# Sus scrofa GGTA1 (N-acetyllactosaminide alpha-1,3-galactosyltransferase) [P50127]

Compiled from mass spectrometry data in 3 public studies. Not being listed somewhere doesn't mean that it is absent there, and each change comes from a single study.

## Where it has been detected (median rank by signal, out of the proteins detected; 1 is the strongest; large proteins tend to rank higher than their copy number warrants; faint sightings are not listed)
  anterior pituitary cells — no. 1200 of 6400 (1 study)
  lung — no. 3300 of 6100 (1 study)
  pancreatic ductal organoids — no. 4300 of 8300 (1 study)